SIK2 – Serine/threonine-protein kinase SIK2, Homo sapiens

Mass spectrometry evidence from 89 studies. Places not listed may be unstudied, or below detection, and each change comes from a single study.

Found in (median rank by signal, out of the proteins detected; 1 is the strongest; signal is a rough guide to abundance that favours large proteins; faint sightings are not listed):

left ventricle [#1200 of 6200 (3 studies, 450 to 1300)]
bone marrow stromal stem cells [#1200 of 3700 (1 study)]
D283 Med cells [#3300 of 9600 (1 study)]
HMC3 cells [#3200 of 8100 (2 studies, 2200 to 4300)]
choroid plexus organoids [#3300 of 6300 (1 study)]
SH-SY5Y cells [#3900 of 8400 (3 studies, 3800 to 4900)]
22Rv1 cells [#3100 of 5200 (1 study)]
OV231 cells [#3800 of 7200 (1 study)]
glioma stem cells [#4100 of 8500 (2 studies, 4100 to 4200)]
NCI-H660 cells [#4400 of 9500 (1 study)]
OVCAR-3 cells [#3900 of 7300 (1 study)]
HFFF-TERT fibroblasts (Homo sapiens with Human betaherpesvirus 5) [#3700 of 6200 (1 study)]
renal proximal tubular epithelial cells (Homo sapiens with BK polyomavirus) [#3800 of 6400 (1 study)]
renal proximal tubular epithelial cells [#3800 of 6400 (1 study)]
colorectal tumor [#4800 of 10000 (1 study)]
LM2 cells [#4200 of 7400 (1 study)]
cancer cell lines [#4200 of 7300 (1 study)]
iPSC-derived retinal pigment epithelium [#4300 of 7600 (1 study)]
cholangiocytes [#4300 of 7500 (1 study)]
trophectoderm-like cells [#4700 of 8600 (1 study)]
MV4-11 cells [#4400 of 7400 (1 study)]
OV81.2 cells [#4400 of 7200 (1 study)]
HMy2.C1R cells [#4600 of 7700 (1 study)]
SW1990 cells [#4500 of 7000 (1 study)]
OCI-Ly1 cells [#4800 of 7900 (1 study)]
PC-3 cells [#4600 of 7100 (2 studies, 3400 to 5800)]
HEK293 cells [#4600 of 7100 (1 study)]
PANC-1 cells [#5100 of 8500 (2 studies, 5000 to 5100)]
white matter [#4600 of 6900 (1 study)]
OVCAR-8 cells [#4500 of 6600 (1 study)]
HFFF-TERT fibroblasts [#4800 of 7000 (1 study)]
fibroblasts (Homo sapiens with Murine respirovirus) [#5000 of 7300 (1 study)]
BT-549 cells [#5000 of 7500 (1 study)]
iPSC-derived dopaminergic neurons [#5500 of 8800 (1 study)]
IMR-90 cells [#5000 of 7500 (1 study)]
fibroblasts [#5000 of 7300 (1 study)]
LNCaP cells [#5500 of 8800 (1 study)]
HT-1080 cells [#5400 of 8500 (2 studies, 5000 to 5800)]
ARPE-19 cells [#5300 of 8300 (1 study)]
SK-MEL-28 cells [#6100 of 11000 (1 study)]
MDA-MB-468 cells [#6100 of 11000 (1 study)]
MEL202 R625G-DEG cells [#5300 of 7900 (1 study)]
SW480 cells [#5700 of 8800 (2 studies, 5300 to 6000)]
Jurkat cells [#5400 of 7700 (1 study)]
1321N1 cells [#6400 of 11000 (1 study)]
kidney tubular epithelial cells [#6000 of 9200 (1 study)]
prefrontal cortex [#5800 of 8500 (1 study)]
MDA-MB-231 cells [#6100 of 9500 (2 studies, 5800 to 6400)]
HCT116 cells [#6600 of 11000 (1 study)]
LS180 cells [#7200 of 11000 (1 study)]

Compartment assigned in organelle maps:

cytosol [U2OS cells, HEK293 cells, SGBS adipocytes, SGBS preadipocytes]
cytosol, including cytoskeleton [HCC827 cells, NCI-H322 cells]

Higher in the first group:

embryoid bodies vs iPSCs — embryoid bodies differentiated from human hi12 iPSCs vs human hi12 induced pluripotent stem cells — 1.5-fold (n=3)
embryoid body differentiation vs undifferentiated stem cells — embryoid bodies differentiated from human HS980 embryonic stem cells vs human HS980 embryonic stem cells — 1.3-fold (n=3)
orthochromatic stage vs polychromatophilic stage — FACS-sorted erythroid cells from in vitro differentiation of human CD34+ hematopoietic stem and progenitor cells — 1.7-fold (n=4)
MG132 (from 2 h after infection) vs no MG132, in vaccinia virus infection at 12 h — human HFFF-TERT fibroblasts — 1.5-fold (n=3)
day 1 vs day 0 of neuronal differentiation — H9 human embryonic stem cells differentiating into induced neurons by NGN2 induction — 1.4-fold (n=2)
day 2 vs day 0 of neuronal differentiation — H9 human embryonic stem cells differentiating into induced neurons by NGN2 induction — 1.7-fold (n=2)
day 4 vs day 0 of neuronal differentiation — H9 human embryonic stem cells differentiating into induced neurons by NGN2 induction — 1.7-fold (n=2)
day 6 vs day 0 of neuronal differentiation — H9 human embryonic stem cells differentiating into induced neurons by NGN2 induction — 1.7-fold (n=2); this study has 3 more such comparisons
day 7 of neuronal induction vs undifferentiated iPSCs — human iPSC-derived cells carrying doxycycline-inducible NGN2, cultured feeder-free — 2.1-fold (n=3)
day 14 of neuronal induction vs undifferentiated iPSCs — human iPSC-derived cells carrying doxycycline-inducible NGN2, cultured feeder-free — 2.6-fold (n=3)
day 17 of differentiation vs day 0 — human induced pluripotent stem cells differentiated into keratinocytes in culture — 2.2-fold (n=5)
chronic BRAF-inhibitor resistant vs parental, both DMSO-treated — human K029A melanoma cells — 1.7-fold (n=3)
talazoparib (50 nM, 48 h) vs DMSO — human MEL202 uveal melanoma cells with SF3B1 R625G mutation — 1.3-fold (n=3)
ZNF217 knockout vs wild type — human RC-K8 lymphoma cell clones — 1.7-fold (n=4)
12 h after enzymatic dissociation vs undissociated monolayer — human induced pluripotent stem cell-derived retinal pigment epithelium monolayers — 1.4-fold (n=3)
48 h after enzymatic dissociation vs undissociated monolayer — human induced pluripotent stem cell-derived retinal pigment epithelium monolayers — 1.3-fold (n=3)
late-onset Alzheimer's disease vs age-matched cognitively unimpaired older controls — post-mortem middle temporal lobe grey matter from human donors — 1.5-fold (n=31)
temozolomide for 13 days vs untreated — human U251 glioblastoma cells under continuous temozolomide treatment — 1.5-fold (n=5)
TBXT-inhibiting DARPin D4 vs control DARPin E3_5, both with non-targeting sgRNA — human UM-Chor1 chordoma cells expressing Cas9 — 1.6-fold (n=3)

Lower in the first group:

gemcitabine (20 nM, 24 h) vs untreated — human A375 melanoma cells — 2.7-fold (n=3)
vemurafenib (24 h) vs untreated — human A375 melanoma cells — 2.1-fold (n=3)
DMAC1 knockout vs wild type — human HEK293T cells — 2.8-fold (n=3)
narciclasine (24 h) vs DMSO — human HMC3 microglial cells — 1.8-fold (n=3)
Torin2 (24 h) vs DMSO — human HMC3 microglial cells — 2-fold (n=3)
iPSC 201B7 vs parental dermal fibroblasts — human induced pluripotent stem cells 201B7 vs human dermal fibroblasts HDF1388 in culture — 1.5-fold (n=3)
H1N1 (MOI 5, 48 h) vs mock infection — human iPSC-derived (KOLF2.1J) neurons differentiated for 21 days — quantified only in mock 48 h (n=3)
compound T (48 h) vs DMSO — human LNCaP cells — 6-fold (n=3)
PRLX-93936 (500 nM, 10 h) vs DMSO — human PANC-1 pancreatic cancer cells — 1.7-fold (n=3)
day 59 duct-like organoids vs day 13 pancreatic progenitors — pancreatic cells differentiated in vitro from human embryonic stem cell line HUES8 — 1.5-fold (n=3)
5 uM brequinar (24 h) vs DMSO — human PaTu-8902 pancreatic cancer cells — 1.3-fold (n=3)
5 uM brequinar (24 h) vs DMSO — human PaTu-8988T pancreatic cancer cells — 1.6-fold (n=3)
compound T (48 h) vs DMSO — human PC3 cells — 2.6-fold (n=3)
day 3 vs day 0 of neuronal induction, 2D culture — human ReNcell neural stem cells differentiated into neurons — 1.3-fold (n=2)
day 18 vs day 0 of neuronal induction, 2D culture — human ReNcell neural stem cells differentiated into neurons — 1.3-fold (n=2)
10 µM TBBPA vs DMSO (8 days) — in vitro differentiated human SGBS adipocytes — 1.6-fold (n=4)
reconditioning with whole blood vs decellularized — tissue-engineered human veins — 1.8-fold (n=15)

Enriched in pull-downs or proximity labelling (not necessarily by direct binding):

FLAG-SPSB1 pull-down vs empty vector pull-down — anti-FLAG pull-downs from human 293FT cells — quantified only in SPSB1 bait (n=4)
3xFLAG-AMBRA1 pull-down vs 3xFLAG alone — anti-FLAG pull-downs from human BT-12 atypical teratoid rhabdoid tumor cells — quantified only in BT12 AMBRA1 (n=5)
3xFLAG-AMBRA1 pull-down vs 3xFLAG alone, both with pevonedistat — anti-FLAG pull-downs from human BT-12 atypical teratoid rhabdoid tumor cells — 2.1-fold (n=5)
RAF1-TurboID vs GFP-TurboID, both in full medium — streptavidin pull-downs of biotinylated proteins from human cells with doxycycline-inducible TurboID fusions — 2.3-fold (n=3)
RAF1 catalytic domain-TurboID vs GFP-TurboID, both in full medium — streptavidin pull-downs of biotinylated proteins from human cells with doxycycline-inducible TurboID fusions — 2.5-fold (n=3)
RAF1 catalytic domain-TurboID vs GFP-TurboID, both amino acid starved for 30 min — streptavidin pull-downs of biotinylated proteins from human cells with doxycycline-inducible TurboID fusions — 2-fold (n=3)
GFP-TRIB3 pull-down vs GFP alone — anti-GFP pull-downs from human HEK293T cells transiently expressing GFP-fusion proteins — quantified only in TRIB3 WT (n=3)
GFP-TRIB3 C-terminal deletion pull-down vs GFP alone — anti-GFP pull-downs from human HEK293T cells transiently expressing GFP-fusion proteins — quantified only in TRIB3 dC (n=3)
BioID2-LRRK2 pull-down vs BioID2 tag alone — BioID2 streptavidin pull-downs from human HEK293T cells — quantified only in BioID2-LRRK2 (n=9)
1 µM XO44 probe vs no probe (DMSO only) — XO44 probe pull-downs from human MV4-11 cells — quantified only in Probe only (n=2)

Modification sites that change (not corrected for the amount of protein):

S342 phosphorylation (Q9H0K1): cisplatin for 24 h vs untreated, V5-CT45 cells — human OVCAR5 ovarian cancer cells — 3-fold lower (n=4)
S343 phosphorylation (Q9H0K1): 10% serum (10 min) vs untreated — human HaCaT cells — 160-fold higher (n=4)
S343 phosphorylation (Q9H0K1): cisplatin for 24 h vs untreated, V5-CT45 cells — human OVCAR5 ovarian cancer cells — 3-fold lower (n=4)
S343 phosphorylation (Q9H0K1): DYRK1B-SFB overexpression (doxycycline, 36 h) vs DYRK1B control line — human RPE1 epithelial cells — 1.6-fold higher (n=2)
S343 phosphorylation (Q9H0K1): additional 10% serum (10 min) vs untreated — human SU-DHL-4 cells — 1.8-fold higher (n=4)
S358 phosphorylation (Q9H0K1): 10% serum (10 min) vs untreated — human cardiac myocytes (HCM) in culture — 2.1-fold lower (n=4)
S358 phosphorylation (Q9H0K1): glucagon vs vehicle — human hepatocellular carcinoma cells, phosphopeptide-enriched — quantified only in glucagon (n=4)
S358 phosphorylation (Q9H0K1): 2 µM rosiglitazone vs solvent control — differentiated human SGBS adipocytes at day 12 — quantified only in rosiglitazone (n=4)
S379 phosphorylation (Q9H0K1): LB-100 (4 µM, 12 h) vs untreated — human SW-480 colorectal adenocarcinoma cells — 2.1-fold higher (n=4)
S534 phosphorylation (Q9H0K1): 10% serum (10 min) vs untreated — human cardiac myocytes (HCM) in culture — 2.1-fold lower (n=4)
S534 phosphorylation (Q9H0K1): 10% serum (10 min) vs untreated — human DLD-1 cells — 2.5-fold lower (n=4)
S534 phosphorylation (Q9H0K1): MRTX1257 (72 h) vs DMSO — human NCI-H358 lung cancer cells — 2.5-fold higher (n=4)
S534 phosphorylation (Q9H0K1): 10% serum (10 min) vs untreated — human HaCaT cells — 1.5-fold lower (n=4)
S534 phosphorylation (Q9H0K1): 2 µM rosiglitazone vs solvent control — differentiated human SGBS adipocytes at day 12 — 13-fold higher (n=4)
S534 phosphorylation (Q9H0K1): 1 day vs 0 min of differentiation — human pluripotent stem cells differentiating into cerebral organoids — 1.3-fold higher (n=4)
S534 phosphorylation (Q9H0K1): 4 days vs 0 min of differentiation — human pluripotent stem cells differentiating into cerebral organoids — 1.6-fold higher (n=4)
S534 phosphorylation (Q9H0K1): 8 days vs 0 min of differentiation — human pluripotent stem cells differentiating into cerebral organoids — 2.2-fold higher (n=4)
S545 phosphorylation (Q9H0K1): 10% serum (10 min) vs untreated — human ML-1 cells — 2.9-fold higher (n=4)
S576 phosphorylation (Q9H0K1): 18 nM carfilzomib (24 h) vs DMSO — human MM.1S multiple myeloma cells — 4.5-fold higher (n=3)
S576 phosphorylation (Q9H0K1): brigatinib (2.5 µM, 24 h) vs untreated — human OVCAR-8 ovarian cancer cells — 1.5-fold higher (n=3)
S576 phosphorylation (Q9H0K1): vvDD-IL2 vaccinia virus infection vs mock — human PANC-1 pancreatic carcinoma cells — 1.4-fold lower (n=4)
S576 phosphorylation (Q9H0K1): 8 days vs 0 min of differentiation — human pluripotent stem cells differentiating into cerebral organoids — 1.7-fold higher (n=4)
S576 phosphorylation (Q9H0K1): LB-100 (4 µM, 12 h) vs untreated — human SW-480 colorectal adenocarcinoma cells — 1.7-fold higher (n=4)
S587 phosphorylation (Q9H0K1): 10% serum (10 min) vs untreated — human cardiac myocytes (HCM) in culture — 1.5-fold lower (n=4)
S587 phosphorylation (Q9H0K1): glucagon vs vehicle — human hepatocellular carcinoma cells, phosphopeptide-enriched — 2-fold higher (n=4)
S587 phosphorylation (Q9H0K1): DYRK1B-SFB overexpression (doxycycline, 36 h) vs DYRK1B control line — human RPE1 epithelial cells — 1.4-fold higher (n=2)
S587 phosphorylation (Q9H0K1): 4 days vs 0 min of differentiation — human pluripotent stem cells differentiating into cerebral organoids — 1.4-fold higher (n=4)
S587 phosphorylation (Q9H0K1): 8 days vs 0 min of differentiation — human pluripotent stem cells differentiating into cerebral organoids — 1.5-fold higher (n=4)
S587 phosphorylation (Q9H0K1): LB-100 (4 µM, 12 h) vs untreated — human SW-480 colorectal adenocarcinoma cells — 1.7-fold higher (n=4)
S674 phosphorylation (Q9H0K1): 10% serum (10 min) vs untreated — human cardiac myocytes (HCM) in culture — 2.8-fold higher (n=4)